Bos taurus RPS6KA3 Ribosomal protein S6 kinase [A0A3Q1LHD8]

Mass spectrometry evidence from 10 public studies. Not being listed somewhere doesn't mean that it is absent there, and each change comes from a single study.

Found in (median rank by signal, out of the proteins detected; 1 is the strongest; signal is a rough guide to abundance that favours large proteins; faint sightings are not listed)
- kidney  no. 620 of 5200 (1 study)
- rumen epithelium  no. 470 of 3000 (1 study)
- anterior pituitary  no. 1200 of 3800 (1 study)
- MDBK cells  no. 1100 of 3100 (1 study)
- MDBK cells (Bos taurus with Caprine alphaherpesvirus 1)  no. 1100 of 3100 (1 study)
- granulosa cells  no. 1300 of 4100 (1 study)
- milk somatic cells  no. 1100 of 1500 (1 study)
- peripheral blood lymphocytes  no. 1200 of 1900 (1 study)
- endometrial epithelial cells  no. 1200 of 1700 (1 study)
- myoblasts  no. 2100 of 4800 (1 study)
- testis  no. 2700 of 4400 (1 study)